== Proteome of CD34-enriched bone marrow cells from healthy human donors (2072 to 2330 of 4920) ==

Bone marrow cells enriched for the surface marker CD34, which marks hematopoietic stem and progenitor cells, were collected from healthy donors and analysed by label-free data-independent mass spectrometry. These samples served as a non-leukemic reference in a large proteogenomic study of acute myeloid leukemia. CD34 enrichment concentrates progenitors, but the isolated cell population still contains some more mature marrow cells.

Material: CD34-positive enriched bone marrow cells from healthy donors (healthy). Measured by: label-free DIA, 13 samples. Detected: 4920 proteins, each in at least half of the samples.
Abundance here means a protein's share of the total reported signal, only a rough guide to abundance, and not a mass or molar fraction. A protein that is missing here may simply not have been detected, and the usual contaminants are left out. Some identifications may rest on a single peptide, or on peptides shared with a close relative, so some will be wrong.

{"rank": 2072, "gene": "SGTA", "abundance (ppm)": 50}
{"rank": 2073, "gene": "PICALM", "abundance (ppm)": 50}
{"rank": 2074, "gene": "IRF8", "abundance (ppm)": 50}
{"rank": 2075, "gene": "GGA3", "abundance (ppm)": 50}
{"rank": 2076, "gene": "TBL1X", "abundance (ppm)": 50}
{"rank": 2077, "gene": "SAMM50", "abundance (ppm)": 50}
{"rank": 2078, "gene": "SUCLG2", "abundance (ppm)": 50}
{"rank": 2079, "gene": "CA2", "abundance (ppm)": 50}
{"rank": 2080, "gene": "TELO2", "abundance (ppm)": 50}
{"rank": 2081, "gene": "PRKRA", "abundance (ppm)": 50}
{"rank": 2082, "gene": "AP1G1", "abundance (ppm)": 50}
{"rank": 2083, "gene": "BTK", "abundance (ppm)": 50}
{"rank": 2084, "gene": "ADPGK", "abundance (ppm)": 50}
{"rank": 2085, "gene": "NIF3L1", "abundance (ppm)": 50}
{"rank": 2086, "gene": "EMC3", "abundance (ppm)": 50}
{"rank": 2087, "gene": "XRN2", "abundance (ppm)": 50}
{"rank": 2088, "gene": "NCAPH", "abundance (ppm)": 50}
{"rank": 2089, "gene": "HDHD2", "abundance (ppm)": 49}
{"rank": 2090, "gene": "TACO1", "abundance (ppm)": 49}
{"rank": 2091, "gene": "ACSS1", "abundance (ppm)": 49}
{"rank": 2092, "gene": "TCERG1", "abundance (ppm)": 49}
{"rank": 2093, "gene": "RBBP5", "abundance (ppm)": 49}
{"rank": 2094, "gene": "TKFC", "abundance (ppm)": 49}
{"rank": 2095, "gene": "CD93", "abundance (ppm)": 49}
{"rank": 2096, "gene": "TM9SF4", "abundance (ppm)": 49}
{"rank": 2097, "gene": "MRPL1", "abundance (ppm)": 49}
{"rank": 2098, "gene": "SCFD1", "abundance (ppm)": 49}
{"rank": 2099, "gene": "DDX23", "abundance (ppm)": 49}
{"rank": 2100, "gene": "PSME3", "abundance (ppm)": 49}
{"rank": 2101, "gene": "ZRANB2", "abundance (ppm)": 49}
{"rank": 2102, "gene": "PPM1A", "abundance (ppm)": 49}
{"rank": 2103, "gene": "MRPS22", "abundance (ppm)": 49}
{"rank": 2104, "gene": "MRPL16", "abundance (ppm)": 49}
{"rank": 2105, "gene": "PARVG", "abundance (ppm)": 49}
{"rank": 2106, "gene": "PREB", "abundance (ppm)": 49}
{"rank": 2107, "gene": "SART1", "abundance (ppm)": 49}
{"rank": 2108, "gene": "SWAP70", "abundance (ppm)": 49}
{"rank": 2109, "gene": "LMF2", "abundance (ppm)": 49}
{"rank": 2110, "gene": "PRKCB", "abundance (ppm)": 49}
{"rank": 2111, "gene": "NDUFB7", "abundance (ppm)": 49}
{"rank": 2112, "gene": "MRPL2", "abundance (ppm)": 49}
{"rank": 2113, "gene": "COQ8A", "abundance (ppm)": 49}
{"rank": 2114, "gene": "PI4KA", "abundance (ppm)": 49}
{"rank": 2115, "gene": "NAGA", "abundance (ppm)": 49}
{"rank": 2116, "gene": "IGBP1", "abundance (ppm)": 49}
{"rank": 2117, "gene": "AHCYL2", "abundance (ppm)": 49}
{"rank": 2118, "gene": "RPS6KA4", "abundance (ppm)": 49}
{"rank": 2119, "gene": "PDS5B", "abundance (ppm)": 49}
{"rank": 2120, "gene": "SELENOF", "abundance (ppm)": 49}
{"rank": 2121, "gene": "SYTL4", "abundance (ppm)": 48}
{"rank": 2122, "gene": "PECAM1", "abundance (ppm)": 48}
{"rank": 2123, "gene": "NUP85", "abundance (ppm)": 48}
{"rank": 2124, "gene": "GCN1", "abundance (ppm)": 48}
{"rank": 2125, "gene": "ELF1", "abundance (ppm)": 48}
{"rank": 2126, "gene": "MRPL43", "abundance (ppm)": 48}
{"rank": 2127, "gene": "SIPA1", "abundance (ppm)": 48}
{"rank": 2128, "gene": "DRAP1", "abundance (ppm)": 48}
{"rank": 2129, "gene": "KARS1", "abundance (ppm)": 48}
{"rank": 2130, "gene": "MRPS2", "abundance (ppm)": 48}
{"rank": 2131, "gene": "ADPRS", "abundance (ppm)": 48}
{"rank": 2132, "gene": "IRF4", "abundance (ppm)": 48}
{"rank": 2133, "gene": "ATL3", "abundance (ppm)": 48}
{"rank": 2134, "gene": "OSBP", "abundance (ppm)": 48}
{"rank": 2135, "gene": "DNAJB6", "abundance (ppm)": 48}
{"rank": 2136, "gene": "RGS19", "abundance (ppm)": 48}
{"rank": 2137, "gene": "MFN2", "abundance (ppm)": 48}
{"rank": 2138, "gene": "FAF1", "abundance (ppm)": 48}
{"rank": 2139, "gene": "NUP54", "abundance (ppm)": 48}
{"rank": 2140, "gene": "ASPH", "abundance (ppm)": 48}
{"rank": 2141, "gene": "ECI2", "abundance (ppm)": 48}
{"rank": 2142, "gene": "EVL", "abundance (ppm)": 48}
{"rank": 2143, "gene": "GM2A", "abundance (ppm)": 48}
{"rank": 2144, "gene": "SMARCA4", "abundance (ppm)": 48}
{"rank": 2145, "gene": "PFDN4", "abundance (ppm)": 47}
{"rank": 2146, "gene": "GHITM", "abundance (ppm)": 47}
{"rank": 2147, "gene": "ADAR", "abundance (ppm)": 47}
{"rank": 2148, "gene": "GNL3", "abundance (ppm)": 47}
{"rank": 2149, "gene": "DDX18", "abundance (ppm)": 47}
{"rank": 2150, "gene": "PPP1R14B", "abundance (ppm)": 47}
{"rank": 2151, "gene": "DHFR", "abundance (ppm)": 47}
{"rank": 2152, "gene": "YKT6", "abundance (ppm)": 47}
{"rank": 2153, "gene": "PITPNA", "abundance (ppm)": 47}
{"rank": 2154, "gene": "FXN", "abundance (ppm)": 47}
{"rank": 2155, "gene": "MZB1", "abundance (ppm)": 47}
{"rank": 2156, "gene": "PPIE", "abundance (ppm)": 47}
{"rank": 2157, "gene": "CAPN2", "abundance (ppm)": 47}
{"rank": 2158, "gene": "POLR2L", "abundance (ppm)": 47}
{"rank": 2159, "gene": "VSIR", "abundance (ppm)": 47}
{"rank": 2160, "gene": "WBP2", "abundance (ppm)": 47}
{"rank": 2161, "gene": "COPG1", "abundance (ppm)": 47}
{"rank": 2162, "gene": "ADD2", "abundance (ppm)": 47}
{"rank": 2163, "gene": "PFKP", "abundance (ppm)": 47}
{"rank": 2164, "gene": "DOK3", "abundance (ppm)": 47}
{"rank": 2165, "gene": "CYB5R1", "abundance (ppm)": 47}
{"rank": 2166, "gene": "CD84", "abundance (ppm)": 47}
{"rank": 2167, "gene": "TMA16", "abundance (ppm)": 47}
{"rank": 2168, "gene": "GTF2F1", "abundance (ppm)": 47}
{"rank": 2169, "gene": "XAB2", "abundance (ppm)": 47}
{"rank": 2170, "gene": "COMMD5", "abundance (ppm)": 47}
{"rank": 2171, "gene": "SSBP2", "abundance (ppm)": 47}
{"rank": 2172, "gene": "MYG1", "abundance (ppm)": 47}
{"rank": 2173, "gene": "LGALS3", "abundance (ppm)": 47}
{"rank": 2174, "gene": "ZC3H4", "abundance (ppm)": 47}
{"rank": 2175, "gene": "ABI1", "abundance (ppm)": 47}
{"rank": 2176, "gene": "SEC24D", "abundance (ppm)": 47}
{"rank": 2177, "gene": "DNAJC5", "abundance (ppm)": 47}
{"rank": 2178, "gene": "OGFR", "abundance (ppm)": 47}
{"rank": 2179, "gene": "HTATSF1", "abundance (ppm)": 46}
{"rank": 2180, "gene": "ACOT1", "abundance (ppm)": 46}
{"rank": 2181, "gene": "GAA", "abundance (ppm)": 46}
{"rank": 2182, "gene": "AGK", "abundance (ppm)": 46}
{"rank": 2183, "gene": "CHMP6", "abundance (ppm)": 46}
{"rank": 2184, "gene": "RAD21", "abundance (ppm)": 46}
{"rank": 2185, "gene": "AAMDC", "abundance (ppm)": 46}
{"rank": 2186, "gene": "TBC1D5", "abundance (ppm)": 46}
{"rank": 2187, "gene": "GSTM2", "abundance (ppm)": 46}
{"rank": 2188, "gene": "WASHC3", "abundance (ppm)": 46}
{"rank": 2189, "gene": "LAIR1", "abundance (ppm)": 46}
{"rank": 2190, "gene": "HDGFL2", "abundance (ppm)": 46}
{"rank": 2191, "gene": "CARM1", "abundance (ppm)": 46}
{"rank": 2192, "gene": "EPHX1", "abundance (ppm)": 46}
{"rank": 2193, "gene": "RPAP3", "abundance (ppm)": 46}
{"rank": 2194, "gene": "MRPL37", "abundance (ppm)": 46}
{"rank": 2195, "gene": "FABP4", "abundance (ppm)": 46}
{"rank": 2196, "gene": "WRNIP1", "abundance (ppm)": 46}
{"rank": 2197, "gene": "NFYC", "abundance (ppm)": 46}
{"rank": 2198, "gene": "RABL6", "abundance (ppm)": 46}
{"rank": 2199, "gene": "ADI1", "abundance (ppm)": 46}
{"rank": 2200, "gene": "R3HDM2", "abundance (ppm)": 46}
{"rank": 2201, "gene": "PSMG1", "abundance (ppm)": 46}
{"rank": 2202, "gene": "SLBP", "abundance (ppm)": 46}
{"rank": 2203, "gene": "HIBCH", "abundance (ppm)": 46}
{"rank": 2204, "gene": "RB1", "abundance (ppm)": 46}
{"rank": 2205, "gene": "LAMTOR1", "abundance (ppm)": 46}
{"rank": 2206, "gene": "BRD4", "abundance (ppm)": 45}
{"rank": 2207, "gene": "HP", "abundance (ppm)": 45}
{"rank": 2208, "gene": "EIF2B1", "abundance (ppm)": 45}
{"rank": 2209, "gene": "CEP131", "abundance (ppm)": 45}
{"rank": 2210, "gene": "RECQL", "abundance (ppm)": 45}
{"rank": 2211, "gene": "MT-ND5", "abundance (ppm)": 45}
{"rank": 2212, "gene": "CD34", "abundance (ppm)": 45}
{"rank": 2213, "gene": "NCF4", "abundance (ppm)": 45}
{"rank": 2214, "gene": "SLC1A5", "abundance (ppm)": 45}
{"rank": 2215, "gene": "KTN1", "abundance (ppm)": 45}
{"rank": 2216, "gene": "PTRH2", "abundance (ppm)": 45}
{"rank": 2217, "gene": "LPXN", "abundance (ppm)": 45}
{"rank": 2218, "gene": "DUSP3", "abundance (ppm)": 45}
{"rank": 2219, "gene": "RNMT", "abundance (ppm)": 45}
{"rank": 2220, "gene": "RGS10", "abundance (ppm)": 45}
{"rank": 2221, "gene": "UBXN7", "abundance (ppm)": 45}
{"rank": 2222, "gene": "STAT3", "abundance (ppm)": 45}
{"rank": 2223, "gene": "NAMPT", "abundance (ppm)": 45}
{"rank": 2224, "gene": "CASP6", "abundance (ppm)": 45}
{"rank": 2225, "gene": "CHID1", "abundance (ppm)": 45}
{"rank": 2226, "gene": "HYPK", "abundance (ppm)": 45}
{"rank": 2227, "gene": "DNMT1", "abundance (ppm)": 45}
{"rank": 2228, "gene": "DNPEP", "abundance (ppm)": 45}
{"rank": 2229, "gene": "KIF5C", "abundance (ppm)": 45}
{"rank": 2230, "gene": "MACROH2A2", "abundance (ppm)": 45}
{"rank": 2231, "gene": "FAM3C", "abundance (ppm)": 45}
{"rank": 2232, "gene": "UBA7", "abundance (ppm)": 45}
{"rank": 2233, "gene": "CYB5A", "abundance (ppm)": 45}
{"rank": 2234, "gene": "PDCD11", "abundance (ppm)": 45}
{"rank": 2235, "gene": "CEBPZ", "abundance (ppm)": 45}
{"rank": 2236, "gene": "CDS2", "abundance (ppm)": 45}
{"rank": 2237, "gene": "MANBA", "abundance (ppm)": 45}
{"rank": 2238, "gene": "DDX6", "abundance (ppm)": 45}
{"rank": 2239, "gene": "PGP", "abundance (ppm)": 45}
{"rank": 2240, "gene": "RABIF", "abundance (ppm)": 45}
{"rank": 2241, "gene": "NUP37", "abundance (ppm)": 45}
{"rank": 2242, "gene": "NOL7", "abundance (ppm)": 45}
{"rank": 2243, "gene": "DPH5", "abundance (ppm)": 45}
{"rank": 2244, "gene": "APOO", "abundance (ppm)": 45}
{"rank": 2245, "gene": "PLOD3", "abundance (ppm)": 45}
{"rank": 2246, "gene": "PYM1", "abundance (ppm)": 45}
{"rank": 2247, "gene": "RBP4", "abundance (ppm)": 45}
{"rank": 2248, "gene": "ANPEP", "abundance (ppm)": 45}
{"rank": 2249, "gene": "POLR1E", "abundance (ppm)": 44}
{"rank": 2250, "gene": "STK10", "abundance (ppm)": 44}
{"rank": 2251, "gene": "HGH1", "abundance (ppm)": 44}
{"rank": 2252, "gene": "PELP1", "abundance (ppm)": 44}
{"rank": 2253, "gene": "TACC1", "abundance (ppm)": 44}
{"rank": 2254, "gene": "DDRGK1", "abundance (ppm)": 44}
{"rank": 2255, "gene": "ATP13A1", "abundance (ppm)": 44}
{"rank": 2256, "gene": "NUP153", "abundance (ppm)": 44}
{"rank": 2257, "gene": "F5", "abundance (ppm)": 44}
{"rank": 2258, "gene": "AP2B1", "abundance (ppm)": 44}
{"rank": 2259, "gene": "RNF2", "abundance (ppm)": 44}
{"rank": 2260, "gene": "SCAMP3", "abundance (ppm)": 44}
{"rank": 2261, "gene": "RO60", "abundance (ppm)": 44}
{"rank": 2262, "gene": "PREP", "abundance (ppm)": 44}
{"rank": 2263, "gene": "AGA", "abundance (ppm)": 44}
{"rank": 2264, "gene": "HMGN5", "abundance (ppm)": 44}
{"rank": 2265, "gene": "ACAP2", "abundance (ppm)": 44}
{"rank": 2266, "gene": "UBL4A", "abundance (ppm)": 44}
{"rank": 2267, "gene": "Mgu", "abundance (ppm)": 44}
{"rank": 2268, "gene": "AUP1", "abundance (ppm)": 44}
{"rank": 2269, "gene": "SNF8", "abundance (ppm)": 44}
{"rank": 2270, "gene": "BCAT2", "abundance (ppm)": 44}
{"rank": 2271, "gene": "DCXR", "abundance (ppm)": 44}
{"rank": 2272, "gene": "SNRNP40", "abundance (ppm)": 44}
{"rank": 2273, "gene": "NUP133", "abundance (ppm)": 44}
{"rank": 2274, "gene": "WDR43", "abundance (ppm)": 44}
{"rank": 2275, "gene": "MARCKS", "abundance (ppm)": 44}
{"rank": 2276, "gene": "SACM1L", "abundance (ppm)": 44}
{"rank": 2277, "gene": "DMAC1", "abundance (ppm)": 44}
{"rank": 2278, "gene": "GABPB1", "abundance (ppm)": 44}
{"rank": 2279, "gene": "CAVIN2", "abundance (ppm)": 44}
{"rank": 2280, "gene": "TIMM50", "abundance (ppm)": 44}
{"rank": 2281, "gene": "TMED3", "abundance (ppm)": 44}
{"rank": 2282, "gene": "BABAM1", "abundance (ppm)": 44}
{"rank": 2283, "gene": "IMPDH1", "abundance (ppm)": 44}
{"rank": 2284, "gene": "TPMT", "abundance (ppm)": 44}
{"rank": 2285, "gene": "AP3S1", "abundance (ppm)": 44}
{"rank": 2286, "gene": "PCYT2", "abundance (ppm)": 44}
{"rank": 2287, "gene": "CTR9", "abundance (ppm)": 44}
{"rank": 2288, "gene": "DNAJA2", "abundance (ppm)": 44}
{"rank": 2289, "gene": "GEMIN5", "abundance (ppm)": 44}
{"rank": 2290, "gene": "PTCD3", "abundance (ppm)": 44}
{"rank": 2291, "gene": "NDUFB11", "abundance (ppm)": 44}
{"rank": 2292, "gene": "TFCP2", "abundance (ppm)": 43}
{"rank": 2293, "gene": "NDRG1", "abundance (ppm)": 43}
{"rank": 2294, "gene": "BCL2L13", "abundance (ppm)": 43}
{"rank": 2295, "gene": "SCPEP1", "abundance (ppm)": 43}
{"rank": 2296, "gene": "EI24", "abundance (ppm)": 43}
{"rank": 2297, "gene": "WDR12", "abundance (ppm)": 43}
{"rank": 2298, "gene": "ETFDH", "abundance (ppm)": 43}
{"rank": 2299, "gene": "WBP11", "abundance (ppm)": 43}
{"rank": 2300, "gene": "TXNRD2", "abundance (ppm)": 43}
{"rank": 2301, "gene": "EPDR1", "abundance (ppm)": 43}
{"rank": 2302, "gene": "NADK2", "abundance (ppm)": 43}
{"rank": 2303, "gene": "PRAM1", "abundance (ppm)": 43}
{"rank": 2304, "gene": "SMARCA2", "abundance (ppm)": 43}
{"rank": 2305, "gene": "PPP1R8", "abundance (ppm)": 43}
{"rank": 2306, "gene": "FAM98A", "abundance (ppm)": 43}
{"rank": 2307, "gene": "SPP2", "abundance (ppm)": 43}
{"rank": 2308, "gene": "EDC4", "abundance (ppm)": 43}
{"rank": 2309, "gene": "CCDC86", "abundance (ppm)": 43}
{"rank": 2310, "gene": "MRPL13", "abundance (ppm)": 43}
{"rank": 2311, "gene": "TNFAIP8", "abundance (ppm)": 43}
{"rank": 2312, "gene": "VAMP7", "abundance (ppm)": 43}
{"rank": 2313, "gene": "ACO1", "abundance (ppm)": 43}
{"rank": 2314, "gene": "POLD1", "abundance (ppm)": 43}
{"rank": 2315, "gene": "COMMD2", "abundance (ppm)": 43}
{"rank": 2316, "gene": "MRPL50", "abundance (ppm)": 43}
{"rank": 2317, "gene": "BAG2", "abundance (ppm)": 43}
{"rank": 2318, "gene": "UBFD1", "abundance (ppm)": 43}
{"rank": 2319, "gene": "CKAP4", "abundance (ppm)": 43}
{"rank": 2320, "gene": "ITPK1", "abundance (ppm)": 43}
{"rank": 2321, "gene": "OGA", "abundance (ppm)": 43}
{"rank": 2322, "gene": "SPAG7", "abundance (ppm)": 43}
{"rank": 2323, "gene": "NIT1", "abundance (ppm)": 43}
{"rank": 2324, "gene": "BOP1", "abundance (ppm)": 43}
{"rank": 2325, "gene": "TMX4", "abundance (ppm)": 43}
{"rank": 2326, "gene": "XPO5", "abundance (ppm)": 42}
{"rank": 2327, "gene": "SEC23A", "abundance (ppm)": 42}
{"rank": 2328, "gene": "PCYT1A", "abundance (ppm)": 42}
{"rank": 2329, "gene": "GEMIN8", "abundance (ppm)": 42}
{"rank": 2330, "gene": "BDH1", "abundance (ppm)": 42}